**maltose alpha-D-glucosyltransferase (PA2152), Pseudomonas aeruginosa [Q9I1W3]**

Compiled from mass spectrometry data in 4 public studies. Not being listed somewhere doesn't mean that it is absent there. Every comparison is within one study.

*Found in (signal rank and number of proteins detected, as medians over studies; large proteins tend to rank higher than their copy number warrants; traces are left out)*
- cultured cells — no. 1400 of 3900 (3 studies, 90 to 2500)

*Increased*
- 10 µM D3 vs DMSO, in Pseudomonas aeruginosa PAO1 cells: 1.7x (n=4)

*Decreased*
- oxaborole-resistant mutant 5 vs wild type, in Pseudomonas aeruginosa cultured in LB medium to early stationary phase: 1.7x (n=4)
- oxaborole-resistant mutant 7 vs wild type, in Pseudomonas aeruginosa cultured in LB medium to early stationary phase: 1.9x (n=4)
- oxaborole-resistant mutant 10 vs wild type, in Pseudomonas aeruginosa cultured in LB medium to early stationary phase: 2.2x (n=4)
- oxaborole-resistant mutant 11 vs wild type, in Pseudomonas aeruginosa cultured in LB medium to early stationary phase: 3.7x (n=4)